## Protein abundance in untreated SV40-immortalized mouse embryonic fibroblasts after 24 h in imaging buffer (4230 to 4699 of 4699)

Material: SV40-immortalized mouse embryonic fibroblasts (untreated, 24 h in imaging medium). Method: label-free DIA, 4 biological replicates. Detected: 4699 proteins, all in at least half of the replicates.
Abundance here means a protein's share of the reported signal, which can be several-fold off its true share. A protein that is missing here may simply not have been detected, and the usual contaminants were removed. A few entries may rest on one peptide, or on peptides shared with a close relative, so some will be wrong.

Mrtfb [P59759]: 11 ppm; Dguok [Q9QX60]: 11 ppm; Mars2 [Q499X9]: 11 ppm; Arfgef2 [A2A5R2]: 10 ppm; Gne [Q91WG8]: 10 ppm; Pofut2 [Q8VHI3]: 10 ppm; Spcs3 [Q9D365]: 10 ppm; Snapin [Q9Z266]: 10 ppm; Vps37b [Q8R0J7]: 10 ppm; Znf512 [Q69Z99]: 10 ppm; Fadd [Q61160]: 10 ppm; Ptrh1 [Q8BW00]: 10 ppm; Senp7 [Q8BUH8]: 10 ppm; Ccn1 [P18406]: 10 ppm; Lix1l [Q8BQ89]: 10 ppm; Clk3 [O35492]: 10 ppm; Cnot8 [Q9D8X5]: 10 ppm; Alkbh3 [Q8K1E6]: 10 ppm; Tm9sf1 [Q9DBU0]: 10 ppm; Spout1 [Q3UHX9]: 10 ppm; Tbc1d10a [P58802]: 10 ppm; Nol10 [Q5RJG1]: 10 ppm; Slc9a1 [Q61165]: 10 ppm; Morf4l2 [Q9R0Q4]: 10 ppm; Hdac3 [O88895]: 10 ppm; Scaf1 [Q5U4C3]: 10 ppm; Peg10 [Q7TN75]: 10 ppm; Cdk5rap3 [Q99LM2]: 10 ppm; Nrde2 [Q80XC6]: 10 ppm.
Ttc33 [Q9D6K7]: 10 ppm; Adprm [Q99KS6]: 10 ppm; Knop1 [Q9Z2Q2]: 10 ppm; Decr2 [Q9WV68]: 10 ppm; Cdc45 [Q9Z1X9]: 10 ppm; Slc35a3 [Q8R1T4]: 10 ppm; Lrrc8e [Q66JT1]: 10 ppm; Usp8 [Q80U87]: 10 ppm; Mfn2 [Q80U63]: 10 ppm; Heatr5b [Q8C547]: 10 ppm; Efnb2 [P52800]: 10 ppm; Cdt1 [Q8R4E9]: 10 ppm; Nt5dc1 [Q8C5P5]: 10 ppm; Rngtt [O55236]: 10 ppm; Ccdc88a [Q5SNZ0]: 10 ppm; Tulp3 [O88413]: 10 ppm; Rnf133 [Q14B02]: 10 ppm; Yif1a [Q91XB7]: 10 ppm; Terf2ip [Q91VL8]: 10 ppm; Ints12 [Q9D168]: 10 ppm; Tbcc [Q8VCN9]: 9.9 ppm; Tbc1d5 [Q80XQ2]: 9.9 ppm; Plcd1 [Q8R3B1]: 9.9 ppm; Prkd2 [Q8BZ03]: 9.9 ppm; Arhgef1 [Q61210]: 9.9 ppm; Git1 [Q68FF6]: 9.9 ppm; Gtf3c1 [Q8K284]: 9.9 ppm; Pusl1 [A2ADA5]: 9.9 ppm; Smyd2 [Q8R5A0]: 9.8 ppm.
Pop4 [Q9CR08]: 9.8 ppm; Uimc1 [Q5U5Q9]: 9.8 ppm; Gpsm1 [Q6IR34]: 9.8 ppm; Sdhaf4 [Q8BTE0]: 9.8 ppm; Thoc7 [Q7TMY4]: 9.8 ppm; Abr [Q5SSL4]: 9.8 ppm; Tceal9 [Q9DD24]: 9.8 ppm; Mark2 [Q05512]: 9.8 ppm; Pdp1 [Q3UV70]: 9.8 ppm; Lrrc8a [Q80WG5]: 9.8 ppm; Chek1 [O35280]: 9.8 ppm; Arhgap5 [P97393]: 9.8 ppm; Aftph [Q80WT5]: 9.8 ppm; Cnot6l [Q8VEG6]: 9.7 ppm; Acot8 [P58137]: 9.7 ppm; Fnbp1l [Q8K012]: 9.7 ppm; Rpe [Q8VEE0]: 9.7 ppm; Cox15 [Q8BJ03]: 9.7 ppm; Fndc3a [Q8BX90]: 9.7 ppm; Glmn [Q8BZM1]: 9.7 ppm; Relch [Q148V7]: 9.7 ppm; Rock1 [P70335]: 9.7 ppm; Arpc1a [Q9R0Q6]: 9.7 ppm; Hmces [Q8R1M0]: 9.6 ppm; Rab3b [Q9CZT8]: 9.6 ppm; Mrpl44 [Q9CY73]: 9.6 ppm; Smg8 [Q8VE18]: 9.6 ppm; Tomm5 [B1AXP6]: 9.6 ppm; Mindy1 [Q76LS9]: 9.6 ppm.
Gkap1 [Q9JMB0]: 9.6 ppm; Fam114a1 [Q9D281]: 9.6 ppm; Csad [Q9DBE0]: 9.6 ppm; Ddx49 [Q4FZF3]: 9.6 ppm; Dhx40 [Q6PE54]: 9.5 ppm; Lrch2 [Q3UMG5]: 9.5 ppm; Nsun5 [Q8K4F6]: 9.5 ppm; Ppp6r1 [Q7TSI3]: 9.5 ppm; Chmp7 [Q8R1T1]: 9.5 ppm; Cdca3 [Q99M54]: 9.5 ppm; Tut1 [Q8R3F9]: 9.5 ppm; Ptbp2 [Q91Z31]: 9.5 ppm; Guk1 [Q64520]: 9.4 ppm; Nsmce3 [Q9CPR8]: 9.4 ppm; Cstf2t [Q8C7E9]: 9.4 ppm; Abi2 [P62484]: 9.4 ppm; Arrb2 [Q91YI4]: 9.4 ppm; Fam114a2 [Q8VE88]: 9.4 ppm; Edem3 [Q2HXL6]: 9.4 ppm; Stim2 [P83093]: 9.4 ppm; Kri1 [Q8VDQ9]: 9.4 ppm; Ttf2 [Q5NC05]: 9.4 ppm; Ints8 [Q80V86]: 9.3 ppm; Rbm5 [Q91YE7]: 9.3 ppm; Afap1 [Q80YS6]: 9.3 ppm; Nsd3 [Q6P2L6]: 9.3 ppm; Tnfrsf10b [Q9QZM4]: 9.3 ppm; Tmem70 [Q921N7]: 9.2 ppm; Ccdc51 [Q3URS9]: 9.2 ppm.
Phf10 [Q9D8M7]: 9.2 ppm; Carmil1 [Q6EDY6]: 9.2 ppm; Rnf20 [Q5DTM8]: 9.2 ppm; Dnajb12 [Q9QYI4]: 9.2 ppm; Celf2 [Q9Z0H4]: 9.2 ppm; Ormdl3 [Q9CPZ6]: 9.2 ppm; Znf771 [Q8BJ90]: 9.2 ppm; Mlst8 [Q9DCJ1]: 9.1 ppm; Psen1 [P49769]: 9.1 ppm; Cars2 [Q8BYM8]: 9.1 ppm; Mlh1 [Q9JK91]: 9 ppm; Fkbp15 [Q6P9Q6]: 9 ppm; Polr1a [O35134]: 9 ppm; Pid1 [Q3UBG2]: 9 ppm; Atg5 [Q99J83]: 9 ppm; Eno3 [P21550]: 9 ppm; Kif13a [Q9EQW7]: 8.9 ppm; Casp6 [O08738]: 8.9 ppm; Mtcl2 [E1U8D0]: 8.9 ppm; Armh3 [Q6PD19]: 8.9 ppm; Myo1d [Q5SYD0]: 8.9 ppm; Pex19 [Q8VCI5]: 8.9 ppm; Smim11 [Q99J19]: 8.9 ppm; Fam133b [Q9CVI2]: 8.9 ppm; Prkd1 [Q62101]: 8.9 ppm; Cdc42ep1 [Q91W92]: 8.8 ppm; Gmip [Q6PGG2]: 8.8 ppm; Nol8 [Q3UHX0]: 8.8 ppm; Cops9 [Q3U898]: 8.8 ppm.
Hspa12b [Q9CZJ2]: 8.8 ppm; mt-Co3 [P00416]: 8.7 ppm; Golga5 [Q9QYE6]: 8.7 ppm; Ctdp1 [Q7TSG2]: 8.7 ppm; Dennd4c [A6H8H2]: 8.7 ppm; Med11 [Q9D8C6]: 8.7 ppm; Paxbp1 [P58501]: 8.7 ppm; Hltf [Q6PCN7]: 8.6 ppm; Nt5c3a [Q9D020]: 8.6 ppm; Ddx55 [Q6ZPL9]: 8.6 ppm; Apaf1 [O88879]: 8.6 ppm; Sars2 [Q9JJL8]: 8.6 ppm; Atg2b [Q80XK6]: 8.6 ppm; Stk17b [Q8BG48]: 8.6 ppm; Srfbp1 [Q9CZ91]: 8.6 ppm; Mrpl57 [Q9CQF8]: 8.6 ppm; Tbc1d17 [Q8BYH7]: 8.6 ppm; Gpr107 [Q8BUV8]: 8.5 ppm; Cep112 [Q5PR68]: 8.5 ppm; Ccnt1 [Q9QWV9]: 8.5 ppm; Pecr [Q99MZ7]: 8.5 ppm; Anapc4 [Q91W96]: 8.5 ppm; Gpc6 [Q9R087]: 8.4 ppm; Pmf1 [Q9CPV5]: 8.4 ppm; Pi4kb [Q8BKC8]: 8.4 ppm; Cog8 [Q9JJA2]: 8.4 ppm; Phf6 [Q9D4J7]: 8.3 ppm; Ogfod1 [Q3U0K8]: 8.3 ppm; Gnpat [P98192]: 8.3 ppm.
Chid1 [Q922Q9]: 8.3 ppm; Map3k4 [O08648]: 8.3 ppm; Tacc2 [Q9JJG0]: 8.3 ppm; Luzp1 [Q8R4U7]: 8.3 ppm; Ccdc127 [Q3TC33]: 8.3 ppm; Eif1ad [Q3THJ3]: 8.2 ppm; Lmbrd2 [Q8C561]: 8.2 ppm; Myo18a [Q9JMH9]: 8.2 ppm; Hmgn2 [P09602]: 8.2 ppm; Mme [Q61391]: 8.2 ppm; Drosha [Q5HZJ0]: 8.2 ppm; Amacr [O09174]: 8.2 ppm; Osbpl1a [Q91XL9]: 8.1 ppm; Ptpn14 [Q62130]: 8.1 ppm; Angptl2 [Q9R045]: 8.1 ppm; Tgoln1 [Q62313]: 8.1 ppm; Arl6ip4 [Q9JM93]: 8.1 ppm; Timm17a [Q9Z0V8]: 8 ppm; Niban1 [Q3UW53]: 8 ppm; Cd151 [O35566]: 8 ppm; Pisd [Q8BSF4]: 8 ppm; Zzef1 [Q5SSH7]: 8 ppm; Nudt12 [Q9DCN1]: 8 ppm; Dip2b [Q3UH60]: 8 ppm; Gchfr [P99025]: 8 ppm; Tatdn1 [Q6P8M1]: 7.9 ppm; Nek9 [Q8K1R7]: 7.9 ppm; Coq7 [P97478]: 7.9 ppm; Lactb [Q9EP89]: 7.9 ppm.
Pi4k2b [Q8CBQ5]: 7.9 ppm; Cc2d1b [Q8BRN9]: 7.9 ppm; Slc44a1 [Q6X893]: 7.9 ppm; Usp48 [Q3V0C5]: 7.8 ppm; Akap1 [O08715]: 7.8 ppm; Senp1 [P59110]: 7.8 ppm; Ndufaf4 [Q9D1H6]: 7.8 ppm; Postn [Q62009]: 7.8 ppm; Map2 [P20357]: 7.7 ppm; Tdp1 [Q8BJ37]: 7.7 ppm; Ncan [P55066]: 7.7 ppm; Odr4 [Q4PJX1]: 7.7 ppm; Sfxn2 [Q925N2]: 7.7 ppm; Med29 [Q9DB91]: 7.7 ppm; Cacul1 [Q8R0X2]: 7.7 ppm; Cdyl [Q9WTK2]: 7.7 ppm; Ankrd52 [Q8BTI7]: 7.7 ppm; Pou2f1 [P25425]: 7.6 ppm; Pik3c2a [Q61194]: 7.5 ppm; Jun [P05627]: 7.5 ppm; Slc30a9 [Q5IRJ6]: 7.5 ppm; Tbc1d25 [A1A5B6]: 7.5 ppm; Tspan14 [Q8QZY6]: 7.4 ppm; Rhot2 [Q8JZN7]: 7.4 ppm; Slc12a7 [Q9WVL3]: 7.4 ppm; Eif2d [Q61211]: 7.4 ppm; Galns [Q571E4]: 7.4 ppm; Alg3 [Q8K2A8]: 7.3 ppm; Elf2 [Q9JHC9]: 7.3 ppm.
Fbxw8 [Q8BIA4]: 7.3 ppm; Med12 [A2AGH6]: 7.3 ppm; Gpatch8 [A2A6A1]: 7.3 ppm; Rab2b [P59279]: 7.3 ppm; Acsf3 [Q3URE1]: 7.2 ppm; Slc30a5 [Q8R4H9]: 7.2 ppm; Lgals9 [O08573]: 7.2 ppm; Ddx28 [Q9CWT6]: 7.1 ppm; Mcam [Q8R2Y2]: 7.1 ppm; Bcar1 [Q61140]: 7.1 ppm; Ints2 [Q80UK8]: 7.1 ppm; Ccdc137 [Q8R0K4]: 7.1 ppm; Kif3a [P28741]: 7.1 ppm; Cpd [O89001]: 7.1 ppm; Ccdc80 [Q8R2G6]: 7.1 ppm; Dtna [Q9D2N4]: 7.1 ppm; Naa38 [Q9D2U5]: 7 ppm; Prune2 [Q52KR3]: 7 ppm; Smarcd1 [Q61466]: 7 ppm; Avil [O88398]: 7 ppm; Cdkn2c [Q60772]: 7 ppm; Rhod [P97348]: 6.9 ppm; Yeats4 [Q9CR11]: 6.9 ppm; Wwp2 [Q9DBH0]: 6.9 ppm; Fahd1 [Q8R0F8]: 6.9 ppm; Rab3a [P63011]: 6.9 ppm; Bod1l [E9Q6J5]: 6.9 ppm; Gmnn [O88513]: 6.8 ppm; Dhx33 [Q80VY9]: 6.8 ppm.
Ocrl [Q6NVF0]: 6.8 ppm; Bckdha [P50136]: 6.8 ppm; Ldlr [P35951]: 6.8 ppm; Mcrs1 [Q99L90]: 6.7 ppm; Fcho2 [Q3UQN2]: 6.7 ppm; Ercc4 [Q9QZD4]: 6.6 ppm; Ap4s1 [Q9WVL1]: 6.6 ppm; Cfap298 [Q8BL95]: 6.6 ppm; Arhgap23 [Q69ZH9]: 6.6 ppm; Crebbp [P45481]: 6.5 ppm; Ssna1 [Q9JJ94]: 6.5 ppm; Men1 [O88559]: 6.5 ppm; Top3a [O70157]: 6.5 ppm; Atg7 [Q9D906]: 6.5 ppm; Tnfrsf23 [Q9ER63]: 6.5 ppm; Dnajc25 [A2ALW5]: 6.4 ppm; Pik3ca [P42337]: 6.4 ppm; Igfbp7 [Q61581]: 6.4 ppm; Kif3b [Q61771]: 6.4 ppm; Tlk2 [O55047]: 6.4 ppm; Tax1bp1 [Q3UKC1]: 6.4 ppm; Pbrm1 [Q8BSQ9]: 6.4 ppm; Hikeshi [Q9DD02]: 6.4 ppm; Dtd1 [Q9DD18]: 6.3 ppm; Cnn1 [Q08091]: 6.3 ppm; Plcd3 [Q8K2J0]: 6.3 ppm; Oxnad1 [Q8VE38]: 6.3 ppm; Arhgef28 [P97433]: 6.3 ppm; Nmi [O35309]: 6.2 ppm.
Atg16l1 [Q8C0J2]: 6.2 ppm; Rpap1 [Q80TE0]: 6.2 ppm; Tmem126b [Q9D1R1]: 6.1 ppm; Dusp12 [Q9D0T2]: 6.1 ppm; Mis12 [Q9CY25]: 6.1 ppm; Ube2j2 [Q6P073]: 6.1 ppm; Ripk2 [P58801]: 6.1 ppm; Max [P28574]: 6.1 ppm; F13a1 [Q8BH61]: 6.1 ppm; Ell [O08856]: 6 ppm; Tmsb4x [P20065]: 6 ppm; Pcbp3 [P57722]: 6 ppm; Retreg2 [Q6NS82]: 6 ppm; Yes1 [Q04736]: 5.9 ppm; Lman2l [P59481]: 5.9 ppm; Rtf2 [Q99K95]: 5.9 ppm; Serpine1 [P22777]: 5.9 ppm; Aagab [Q8R2R3]: 5.9 ppm; Trio [Q0KL02]: 5.9 ppm; Atad5 [Q4QY64]: 5.9 ppm; Taf10 [Q8K0H5]: 5.8 ppm; Tsc1 [Q9EP53]: 5.8 ppm; B3galt6 [Q91Z92]: 5.8 ppm; Rbl1 [Q64701]: 5.8 ppm; Arhgap12 [Q8C0D4]: 5.8 ppm; Rbm12b2/Rbm12b1 [Q66JV4]: 5.8 ppm; Taf6 [Q62311]: 5.8 ppm; Ppp1r11 [Q8K1L5]: 5.7 ppm; Smg9 [Q9DB90]: 5.6 ppm.
Heatr6 [Q6P1G0]: 5.6 ppm; Melk [Q61846]: 5.6 ppm; Vps41 [Q5KU39]: 5.6 ppm; Armt1 [A6H630]: 5.6 ppm; Abhd14a [Q922Q6]: 5.5 ppm; Alg14 [Q9D081]: 5.5 ppm; Bola3 [Q8CEI1]: 5.5 ppm; Wdr76 [A6PWY4]: 5.5 ppm; Tlk1 [Q8C0V0]: 5.5 ppm; Taf2 [Q8C176]: 5.5 ppm; Med14 [A2ABV5]: 5.5 ppm; Hax1 [O35387]: 5.4 ppm; Zhx3 [Q8C0Q2]: 5.4 ppm; Vps11 [Q91W86]: 5.4 ppm; Usp34 [Q6ZQ93]: 5.4 ppm; Ralgapb [Q8BQZ4]: 5.3 ppm; Pcdh19 [Q80TF3]: 5.3 ppm; Echdc2 [Q3TLP5]: 5.3 ppm; Trim16 [Q99PP9]: 5.2 ppm; Ptpn12 [P35831]: 5.2 ppm; Stambp [Q9CQ26]: 5.2 ppm; Sipa1 [P46062]: 5.2 ppm; Vav3 [Q9R0C8]: 5.2 ppm; Sugp1 [Q8CH02]: 5.2 ppm; Asrgl1 [Q8C0M9]: 5.1 ppm; Ccdc90b [Q8C3X2]: 5.1 ppm; Cir1 [Q9DA19]: 5.1 ppm; Qrsl1 [Q9CZN8]: 5.1 ppm; Oxr1 [Q4KMM3]: 5 ppm.
Ythdc2 [B2RR83]: 5 ppm; Gabpb1 [Q00420]: 5 ppm; Gid4 [Q9CPY6]: 5 ppm; Col16a1 [Q8BLX7]: 5 ppm; Mrpl35 [Q9CQL6]: 4.9 ppm; Stard4 [Q99JV5]: 4.9 ppm; Rad9a [Q9Z0F6]: 4.8 ppm; Fam20b [Q8VCS3]: 4.8 ppm; Tln2 [Q71LX4]: 4.8 ppm; Eif4ebp2 [P70445]: 4.8 ppm; Hyal2 [O35632]: 4.8 ppm; Sacs [Q9JLC8]: 4.7 ppm; Znrf2 [Q71FD5]: 4.7 ppm; Golga4 [Q91VW5]: 4.7 ppm; Rnase4 [Q9JJH1]: 4.7 ppm; Angel2 [Q8K1C0]: 4.7 ppm; Mtatp6 [P00848]: 4.7 ppm; Vti1a [O89116]: 4.6 ppm; Rlim [Q9WTV7]: 4.6 ppm; Trim56 [Q80VI1]: 4.5 ppm; Snx21 [Q3UR97]: 4.5 ppm; Banp [Q8VBU8]: 4.5 ppm; Akirin2 [B1AXD8]: 4.4 ppm; Hirip3 [Q8BLH7]: 4.4 ppm; Q8R3Y5 (Uncharacterized protein C19orf47 homolog): 4.4 ppm; Alg6 [Q3TAE8]: 4.4 ppm; Dlgap4 [B1AZP2]: 4.4 ppm; Wdr44 [Q6NVE8]: 4.3 ppm; Fbxo28 [Q8BIG4]: 4.3 ppm.
Fastkd5 [Q7TMV3]: 4.3 ppm; Suds3 [Q8BR65]: 4.3 ppm; Prrx2 [Q06348]: 4.3 ppm; Atf3 [Q60765]: 4.2 ppm; Stk4 [Q9JI11]: 4.2 ppm; Sgf29 [Q9DA08]: 4.2 ppm; Cyhr1 [Q9QXA1]: 4 ppm; Klf3 [Q60980]: 4 ppm; Habp4 [Q9JKS5]: 4 ppm; Nefm [P08553]: 3.9 ppm; Ndufaf7 [Q9CWG8]: 3.9 ppm; Rilpl1 [Q9JJC6]: 3.9 ppm; Pals1 [Q9JLB2]: 3.9 ppm; rp9 [P97762]: 3.9 ppm; Snx16 [Q8C080]: 3.8 ppm; Ttyh3 [Q6P5F7]: 3.8 ppm; Usp36 [B1AQJ2]: 3.7 ppm; Enah [Q03173]: 3.7 ppm; Grk6/Grk5 [O70293]: 3.7 ppm; Dctd [Q8K2D6]: 3.7 ppm; Samd4b [Q80XS6]: 3.7 ppm; Cxxc1 [Q9CWW7]: 3.6 ppm; Brd8 [Q8R3B7]: 3.4 ppm; Kansl2 [Q8BQR4]: 3.4 ppm; Map3k2 [Q61083]: 3.4 ppm; G6pd2 [P97324]: 3.4 ppm; Ptcd2 [Q8R3K3]: 3.4 ppm; Tcf4 [Q60722]: 3.3 ppm; Znf608 [Q56A10]: 3.3 ppm.
Ssbp2 [Q9CYZ8]: 3.3 ppm; Klf16 [P58334]: 3.3 ppm; Plpp1 [Q61469]: 3.1 ppm; Wasf1 [Q8R5H6]: 3.1 ppm; Fam227b [Q9D518]: 3 ppm; Evl [P70429]: 3 ppm; Nefl [P08551]: 3 ppm; Tfdp1 [Q08639]: 3 ppm; Tent4b [Q68ED3]: 3 ppm; Mrpl33 [Q9CQP0]: 3 ppm; Ctbs [Q8R242]: 3 ppm; Dzip3 [Q7TPV2]: 2.9 ppm; Dop1a [Q8BL99]: 2.9 ppm; Klc4 [Q9DBS5]: 2.9 ppm; Efr3a [Q8BG67]: 2.9 ppm; Tfb1m [Q8JZM0]: 2.9 ppm; Gga3 [Q8BMI3]: 2.8 ppm; Bcap29 [Q61334]: 2.8 ppm; Mthfs [Q9D110]: 2.7 ppm; Ammecr1l [Q8JZZ6]: 2.7 ppm; Nupr1 [Q9WTK0]: 2.6 ppm; Med31 [Q9CXU1]: 2.6 ppm; Gopc [Q8BH60]: 2.6 ppm; Med18 [Q9CZ82]: 2.6 ppm; Hacl1 [Q9QXE0]: 2.5 ppm; Pphln1 [Q8K2H1]: 2.5 ppm; Cdk13 [Q69ZA1]: 2.5 ppm; Scd2/Scd1/Scd4/… [P13011]: 2.4 ppm; Emilin1 [Q99K41]: 2.4 ppm.
Mttp [O08601]: 2.3 ppm; Dsn1 [Q9CYC5]: 2.3 ppm; Brat1 [Q8C3R1]: 2.2 ppm; Pinx1 [Q9CZX5]: 2.1 ppm; Map4k4 [P97820]: 2.1 ppm; Dctpp1 [Q9QY93]: 2.1 ppm; Yaf2 [Q99LW6]: 2.1 ppm; Rptor [Q8K4Q0]: 2 ppm; Tubgcp5 [Q8BKN5]: 2 ppm; Cbx2 [P30658]: 1.9 ppm; Atg101 [Q9D8Z6]: 1.9 ppm; Traf3ip1 [Q149C2]: 1.8 ppm; Pkia [P63248]: 1.8 ppm; Pdss2 [Q33DR3]: 1.6 ppm; Zer1 [Q80ZJ6]: 1.6 ppm; Hycc1 [Q6P9N1]: 1.6 ppm; Zfand5 [O88878]: 1.6 ppm; Lrrk2 [Q5S006]: 1.5 ppm; Aasdhppt [Q9CQF6]: 1.5 ppm; Dicer1 [Q8R418]: 1.5 ppm; Znf330 [Q922H9]: 1.3 ppm; Tceal8 [Q9CZY2]: 1.2 ppm; Clk4/Clk1 [O35493]: 1.2 ppm; Mettl15 [Q9DCL4]: 1.1 ppm; H2bc9/H2bc4 [Q64478]: 1.1 ppm; Znf787 [Q8BIF9]: 1.1 ppm; Usp22 [Q5DU02]: 1 ppm; Tnrc6c [Q3UHC0]: 0.99 ppm; Qsox1 [Q8BND5]: 0.82 ppm.
Cmtm3 [Q99LJ5]: 0.65 ppm; Foxj3 [Q8BUR3]: 0.54 ppm; Ralgapa1 [Q6GYP7]: 0.49 ppm; Kctd10 [Q922M3]: 0.45 ppm; R3hcc1l [Q8BJM3]: 0.45 ppm; Pmp22 [P16646]: 0.26 ppm.